## ABC transporter G family member 37 (ABCG37) in Oryza sativa

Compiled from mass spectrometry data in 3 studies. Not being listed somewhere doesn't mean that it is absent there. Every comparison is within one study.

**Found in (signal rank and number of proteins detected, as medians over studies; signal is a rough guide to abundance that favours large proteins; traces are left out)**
seed	no. 860 of 6000 (1 study)
leaf (Oryza sativa with Magnaporthe oryzae)	no. 1400 of 2300 (1 study)
leaf	no. 3500 of 7700 (2 studies, 2100 to 4800)